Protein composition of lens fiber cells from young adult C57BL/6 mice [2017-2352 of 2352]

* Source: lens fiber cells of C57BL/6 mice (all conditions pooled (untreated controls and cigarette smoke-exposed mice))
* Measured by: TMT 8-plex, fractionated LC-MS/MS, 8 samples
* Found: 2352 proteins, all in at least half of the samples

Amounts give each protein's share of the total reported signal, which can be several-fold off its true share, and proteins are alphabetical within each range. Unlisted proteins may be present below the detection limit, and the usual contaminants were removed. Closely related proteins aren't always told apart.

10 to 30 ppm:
186; Lysophosphatidylserine lipase ABHD12 (Abhd12); Monoacylglycerol lipase ABHD6 (Abhd6); Abl interactor 1 (Abi1); Short/branched chain-specific acyl-CoA dehydrogenase, mitochondrial (Acadsb); Arf-GAP with coiled-coil, ANK repeat and PH domain-containing protein 2 (Acap2); Adhesion G protein-coupled receptor L2 (Adgrl2); Aldo-keto reductase a (Akr1c12).
Proline-rich AKT1 substrate 1 (Akt1s1); RAC-gamma serine/threonine-protein kinase (Akt3); Aldehyde dehydrogenase family 16 member A1 (Aldh16a1); Retinal dehydrogenase 2 (Aldh1a2); Aldehyde dehydrogenase (Aldh3a2); Methylmalonate-semialdehyde/malonate-semialdehyde dehydrogenase [acylating], mitochondrial (Aldh6a1); Polyunsaturated fatty acid lipoxygenase ALOX12 (Alox12); Acidic leucine-rich nuclear phosphoprotein 32 family member E (Anp32e).
AP-1 complex subunit sigma-1A (Ap1s1); Amyloid-beta A4 precursor protein-binding family A member 3 (Apba3); Rho GTPase-activating protein 12 (Arhgap12); ADP-ribosylation factor-like protein 8B (Arl8b); Ubiquitin-like-conjugating enzyme ATG10 (Atg10); Autophagy-related protein 101 (Atg101); Autophagy protein 5 (Atg5); V-type proton ATPase subunit d 1 (Atp6v0d1).
V-type proton ATPase subunit G 1 (Atp6v1g1); BRISC and BRCA1-A complex member 1 (Babam1); Mitochondrial chaperone BCS1 (Bcs1l); BH3-interacting domain death agonist (Bid); UPF0696 protein C11orf68 homolog (Bles03); BRCA1-associated ATM activator 1 (Brat1); Transcription factor BTF3 (Btf3); Calpain-8 (Capn8).
Carnosine N-methyltransferase (Carnmt1); Caspase-3 (Casp3); Coiled-coil domain-containing protein 43 (Ccdc43); Cyclin-T2 (Ccnt2); Cadherin-1 (Cdh1); Cell adhesion molecule CEACAM10 (Ceacam10); Ceramide kinase (Cerk); Carboxylic ester hydrolase (Ces2g).
Chromodomain-helicase-DNA-binding protein 4 (Chd4); Protein CLEC16A (Clec16a); Conserved oligomeric Golgi complex subunit 4 (Cog4); COMM domain-containing protein 10 (Commd10); COMM domain-containing protein 8 (Commd8); COMM domain-containing protein 9 (Commd9); Cleavage stimulation factor subunit 2 tau variant (Cstf2t); Cleavage stimulation factor subunit 3 (Cstf3).
Catenin delta-1 (Ctnnd1); Cullin-4B (Cul4b); DAZ-associated protein 1 (Dazap1); Protein DDI1 homolog 2 (Ddi2); Deoxyribose-phosphate aldolase (Dera); Disks large-associated protein 4 (Dlgap4); Protein DPCD (Dpcd); Dihydropyrimidinase-related protein 4 (Dpysl4).
Endonuclease/exonuclease/phosphatase family domain-containing protein 1 (Eepd1); Translation initiation factor eIF-2B subunit delta (Eif2b4); Epsin-1 (Epn1); FAS-associated factor 1 (Faf1); Oxaloacetate tautomerase FAHD1, mitochondrial (Fahd1); Protein FAM114A2 (Fam114a2); Constitutive coactivator of PPAR-gamma-like protein 1 (FAM120A); Protein FAM210B, mitochondrial (Fam210b).
FERM, ARHGEF and pleckstrin domain-containing protein 1 (Farp1); Squalene synthase (Fdft1); Tyrosine-protein kinase Fer (Fer); Focadhesin (Focad); FERM domain-containing protein 8 (Frmd8); Fibronectin type III and SPRY domain-containing protein 1 (Fsd1); Ferritin heavy chain (Fth1); Gamma-aminobutyric acid receptor-associated protein (Gabarap).
Gigaxonin (Gan); Golgi to ER traffic protein 4 homolog (Get4); Glucose-fructose oxidoreductase domain-containing protein 2 (Gfod2); Predicted gene 45808 (Gm45808); Predicted gene, 50364 (Gm50364); Guanine nucleotide-binding protein subunit alpha-12 (Gna12); Glutathione S-transferase kappa 1 (Gstk1); Beta-glucuronidase (Gusb).
HEAT repeat-containing protein 3 (Heatr3); Homer protein homolog 3 (Homer3); Protein Hook homolog 3 (Hook3); (3R)-3-hydroxyacyl-CoA dehydrogenase (Hsd17b8); 3-ketodihydrosphingosine reductase (Kdsr); Kinesin-like protein KIF1C (Kif1c); Trans-L-3-hydroxyproline dehydratase (L3hypdh); La-related protein 4B (Larp4b).
Leucine-rich repeat-containing protein 47 (Lrrc47); U6 snRNA-associated Sm-like protein LSm2 (Lsm2); ADP-ribose glycohydrolase MACROD1 (Macrod1); Dual specificity mitogen-activated protein kinase kinase 3 (Map2k3); Microtubule-associated protein (Mapt); Target of rapamycin complex subunit LST8 (Mlst8); Vacuolar fusion protein MON1 homolog B (Mon1b); Mannose-P-dolichol utilization defect 1 protein (Mpdu1).
RNA-binding protein Musashi homolog 2 (Msi2); Mitochondrial carrier homolog 1 (Mtch1); Mitochondrial fission regulator 1-like (Mtfr1l); Monofunctional C1-tetrahydrofolate synthase, mitochondrial (Mthfd1l); Matrix-remodeling-associated protein 7 (Mxra7); Myosin, light chain 12A, regulatory, non-sarcomeric (Myl12a); Myosin light chain 6B (Myl6b); Unconventional myosin-Ic (Myo1c).
Myosin-1F-like protein (Myo1f); N-alpha-acetyltransferase 20 (Naa20); Neuroblastoma-amplified sequence (Nbas); Neurobeachin (Nbea); Nicastrin (Ncstn); NADH dehydrogenase [ubiquinone] iron-sulfur protein 3, mitochondrial (Ndufs3); NADH dehydrogenase [ubiquinone] iron-sulfur protein 8, mitochondrial (Ndufs8); Adaptin ear-binding coat-associated protein 1 (Necap1).
Nuclear factor NF-kappa-B p100 subunit (Nfkb2); Glioblastoma amplified sequence (Nipsnap2); Nucleoside diphosphate kinase 3 (Nme3); Nucleolar protein 56 (Nop56); RNA cytosine C(5)-methyltransferase NSUN2 (Nsun2); Cytosolic 5'-nucleotidase 3A (Nt5c3a); 5'-nucleotidase domain-containing protein 1 (Nt5dc1); Cancer-related nucleoside-triphosphatase homolog (Ntpcr).
Acyl-coenzyme A diphosphatase NUDT19 (Nudt19); Nuclear pore complex protein Nup133 (Nup133); Nucleoporin Nup43 (Nup43); Oxysterol-binding protein (Osbpl9); Polyadenylate-binding protein-interacting protein 2 (Paip2); 28 kDa heat- and acid-stable phosphoprotein (Pdap1); 3',5'-cyclic-AMP phosphodiesterase 4D (Pde4d); Platelet-derived growth factor receptor beta (Pdgfrb).
Peroxisomal targeting signal 1 receptor (Pex5); Phosphatidylinositol 4,5-bisphosphate 3-kinase catalytic subunit alpha isoform (Pik3ca); Presequence protease, mitochondrial (Pitrm1); Pleckstrin homology domain-containing family A member 2 (Plekha2); Pleckstrin homology domain-containing family M member 2 (Plekhm2); Perilipin-3 (Plin3); DNA-directed RNA polymerase II subunit GRINL1A (Polr2m); Protein phosphatase 1H (Ppm1h).
Thioredoxin-dependent peroxide reductase, mitochondrial (Prdx3); PRELI domain-containing protein 3A (Prelid3a); Protein kinase C epsilon type (Prkce); Protein arginine N-methyltransferase 7 (Prmt7); Periaxin (Prx); Proteasome activator complex subunit 3 (Psme3); Prostate tumor-overexpressed gene 1 protein homolog (Ptov1); Rab GTPase-activating protein 1 (Rabgap1).
Ral guanine nucleotide dissociation stimulator-like 2 (Rgl2); Ral guanine nucleotide dissociation stimulator-like 3 (Rgl3); Regulator of microtubule dynamics protein 1 (Rmdn1); Ribosomal protein S6 kinase beta-2 (Rps6kb2); Saccharopine dehydrogenase-like oxidoreductase (Sccpdh); Serpin H1 (Serpinh1); Leucine-rich repeat protein SHOC-2 (Shoc2); Superkiller complex protein 2 (Skic2).
U1 small nuclear ribonucleoprotein A (Snrpa); Small nuclear ribonucleoprotein G (Snrpg); Sorting nexin-12 (Snx12); ATPase family protein 2 homolog (Spata5); Cytospin-B (Specc1); Sphingosine kinase 2 (Sphk2); Signal recognition particle 19 kDa protein (Srp19); Signal recognition particle subunit SRP68 (Srp68).
Lupus La protein homolog (Ssb); Serine/threonine-protein kinase 38-like (Stk38l); TBC1 domain family member 22A (Tbc1d22a); TBC1 domain family member 23 (Tbc1d23); TRPM8 channel-associated factor 2 (Tcaf2); Tudor and KH domain-containing protein (Tdrkh); Serotransferrin (Tf); Threonine synthase-like 2 (Thnsl2).
Tight junction protein ZO-2 (Tjp2); DNA topoisomerase 2-beta (Top2b); TNF receptor-associated factor 2 (Traf2); Triple functional domain protein (Trio); tRNA dimethylallyltransferase (Trit1); tRNA (guanine(10)-N2)-methyltransferase homolog (Trmt11); Tetratricopeptide repeat protein 5 (Ttc5); Tetratricopeptide repeat protein 7B (Ttc7b).
Tubulin alpha-3 chain (Tuba3a); Tubulin beta-2B chain (Tubb2b); Twinfilin-2 (Twf2); tRNA wybutosine-synthesizing protein 5 (Tyw5); UDP-glucose:glycoprotein glucosyltransferase 1 (Uggt1); Uroporphyrinogen decarboxylase (Urod); Ubiquitin carboxyl-terminal hydrolase 8 (Usp8); Utrophin (Utrn).
Vesicle-associated membrane protein-associated protein B (Vapb); Spermatogenesis-defective protein 39 homolog (Vipas39); Vacuolar protein sorting-associated protein 26C (Vps26c); Vacuolar protein sorting-associated protein 28 homolog (Vps28); VPS35 endosomal protein sorting factor-like (Vps35l); Vacuolar protein sorting-associated protein 4A (Vps4a); Y-box-binding protein 1 (Ybx1); Protein zyg-11 homolog B (Zyg11b).

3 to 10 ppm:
Multidrug resistance-associated protein 1 (Abcc1); Adenylosuccinate synthetase isozyme 1 (Adss1); Delta-1-pyrroline-5-carboxylate synthase (Aldh18a1); Aldehyde dehydrogenase, mitochondrial (Aldh2); Amyloid-beta A4 precursor protein-binding family B member 1 (Apbb1); Serine/threonine-protein kinase A-Raf (Araf); Rho guanine nucleotide exchange factor 12 (Arhgef12); AT-rich interactive domain-containing protein 1A (Arid1a); V-type proton ATPase subunit F (Atp6v1f); Ataxin-3 (Atxn3); Branched-chain-amino-acid aminotransferase (Bcat1); Biogenesis of lysosome-related organelles complex 1 subunit 6 (Bloc1s6).
Flavin reductase (NADPH) (Blvrb); BSD domain-containing protein 1 (Bsdc1); Serine/threonine-protein kinase MRCK beta (Cdc42bpb); Cadherin EGF LAG seven-pass G-type receptor 1 (Celsr1); Charged multivesicular body protein 5 (Chmp5); Casein kinase I isoform alpha (Csnk1a1); Cortactin-binding protein 2 (Cttnbp2); Disheveled-associated activator of morphogenesis 1 (Daam1); Death-associated protein kinase 1 (Dapk1); DDB1- and CUL4-associated factor 11 (Dcaf11); DENN domain-containing protein 10 (Dennd10); DENN domain-containing protein 5B (Dennd5b).
Deoxyguanosine kinase, mitochondrial (Dguok); ATP-dependent RNA helicase DHX30 (Dhx30); Disco-interacting protein 2 homolog A (Dip2a); DNA (cytosine-5)-methyltransferase 3A (Dnmt3a); Desmoplakin (Dsp); Protein-lysine N-methyltransferase EEF2KMT (Eef2kmt); ER membrane protein complex subunit 4 (Emc4); Ribosomal RNA small subunit methyltransferase NEP1 (Emg1); Band 4.1-like protein 4A (Epb41l4a); Epidermal growth factor receptor substrate 15 (Eps15); Exocyst complex component 7 (Exoc7); rRNA 2'-O-methyltransferase fibrillarin (Fbl).
F-box/LRR-repeat protein 15 (Fbxl15); F-box and WD-40 domain protein 17 (Fbxw17); Filamin-C (Flnc); ARF GTPase-activating protein GIT1 (Git1); Guanine nucleotide-binding protein G(o) subunit alpha (Gnao1); Guanine nucleotide-binding protein G(t) subunit alpha-3 (Gnat3); Guanine nucleotide-binding protein subunit beta-4 (Gnb4); GPN-loop GTPase 1 (Gpn1); GPN-loop GTPase 3 (Gpn3); Glycosyltransferase-like domain-containing protein 1 (Gtdc1); Histone H1.4 (H1-4); Hepatoma-derived growth factor-related protein 2 (Hdgfl2).
Beta-hexosaminidase subunit beta (Hexb); Heterogeneous nuclear ribonucleoprotein U-like protein 1 (Hnrnpul1); Serine protease HTRA1 (Htra1); E3 ubiquitin-protein ligase HUWE1 (Huwe1); Integrin alpha-2 (Itga2); Integrin beta (Itgb5); Kin of IRRE-like protein 1 (Kirrel1); Kelch-like protein 22 (Klhl22); Kelch-like protein 42 (Klhl42); KxDL motif-containing protein 1 (Kxd1); Lysophosphatidylcholine acyltransferase 1 (Lpcat1); Phosphatidate phosphatase LPIN1 (Lpin1).
Leucine-rich repeat-containing protein 1 (Lrrc1); Leucine-rich repeat-containing protein 58 (Lrrc58); Membrane-associated guanylate kinase, WW and PDZ domain-containing protein 3 (Magi3); Mitogen-activated protein kinase (Mapk10); Mitogen-activated protein kinase (Mapk8); Mitochondrial antiviral-signaling protein (Mavs); NAD-dependent malic enzyme, mitochondrial (Me2); MIF4G domain-containing protein (Mif4gd); Large ribosomal subunit protein mL37 (Mrpl37); Phosphatidylinositol-3,5-bisphosphate 3-phosphatase MTMR6 (Mtmr6); Multivesicular body subunit 12B (Mvb12b); Myelin expression factor 2 (Myef2).
Myosin-11 (Myh11); Myosin-7B (Myh7b); Nucleus accumbens-associated protein 2 (Nacc2); NCK-interacting protein with SH3 domain (Nckipsd); NEDD8 ultimate buster 1 (Nub1); Oxysterol-binding protein (Osbpl6); Protein OSCP1 (Oscp1); Pantothenate kinase 2, mitochondrial (Pank2); Pyruvate dehydrogenase E1 component subunit beta, mitochondrial (Pdhb); Phosphoinositide 3-kinase regulatory subunit 4 (Pik3r4); 1-phosphatidylinositol 4,5-bisphosphate phosphodiesterase (Plcb4); Plexin-A1 (Plxna1).
Serine/threonine-protein phosphatase 2A 56 kDa regulatory subunit (Ppp2r5d); 5'-AMP-activated protein kinase subunit beta-1 (Prkab1); Paraspeckle component 1 (Pspc1); Ras-related protein Rab-11A (Rab11a); Ras-related protein Rab-39B (Rab39b); Ras-related protein Rab-8B (Rab8b); Ras-related protein Rab-9A (Rab9a); Ral GTPase-activating protein subunit alpha-1 (Ralgapa1); Ral GTPase-activating protein subunit beta (Ralgapb); Rap guanine nucleotide exchange factor 2 (Rapgef2); RAS p21 protein activator 1 (Rasa1); Dolichyl-diphosphooligosaccharide--protein glycosyltransferase subunit 2 (Rpn2).
Spliceosome associated factor 3, U4/U6 recycling protein (Sart3); N-terminal kinase-like protein (Scyl1); Sec24-related gene family, member B (S. cerevisiae) (Sec24b); Septin-6 (Septin6); Splicing factor 3B subunit 3 (Sf3b3); Serine hydroxymethyltransferase, mitochondrial (Shmt2); Mothers against decapentaplegic homolog 1 (Smad1); Mothers against decapentaplegic homolog 3 (Smad3); SWI/SNF complex subunit SMARCC1 (Smarcc1); SWI/SNF complex subunit SMARCC2 (Smarcc2); Structural maintenance of chromosomes protein 3 (Smc3); Clathrin coat assembly protein AP180 (Snap91).
U5 small nuclear ribonucleoprotein 200 kDa helicase (Snrnp200); Sorting nexin-9 (Snx9); Spectrin alpha chain, erythrocytic 1 (Spta1); Signal transducing adapter molecule 2 (Stam2); Syntaxin-16 (Stx16); THO complex subunit 6 homolog (Thoc6); Mitochondrial import inner membrane translocase subunit Tim17-A (Timm17a); Tropomodulin-2 (Tmod2); TSC22 domain family protein 4 (Tsc22d4); Tetratricopeptide repeat protein 38 (Ttc38); Tubby-related protein 3 (Tulp3); Ubiquilin-4 (Ubqln4).
Serine/threonine-protein kinase ULK3 (Ulk3); Protein unc-45 homolog A (Unc45a); Cytochrome b-c1 complex subunit 2, mitochondrial (Uqcrc2); Ubiquitin carboxyl-terminal hydrolase 25 (Usp25); Vacuolar protein sorting-associated protein 45 (Vps45); WD repeat-containing protein 7 (Wdr7); Protein zer-1 homolog (Zer1).

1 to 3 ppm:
Rho GTPase-activating protein 23 (Arhgap23); Armadillo repeat-containing protein 1 (Armc1); Calcium-binding protein 39-like (Cab39l); CYFIP-related Rac1 interactor A (Cyria); Elongator complex protein 2 (Elp2); E3 ubiquitin-protein ligase HACE1 (Hace1); Mediator of RNA polymerase II transcription subunit 7 (Med7); Ubiquitin carboxyl-terminal hydrolase MINDY-2 (Mindy2); Vacuolar fusion protein MON1 homolog A (Mon1a); Large ribosomal subunit protein mL39 (Mrpl39); Unconventional myosin-IXb (Myo9b); Phosphatidylinositol 3-kinase catalytic subunit type 3 (Pik3c3); RalBP1-associated Eps domain-containing protein 1 (Reps1); Protein transport protein Sec24A (Sec24a); TBC1 domain family member 9B (Tbc1d9b); E3 UFM1-protein ligase 1 (Ufl1); WASH complex subunit 2 (Washc2).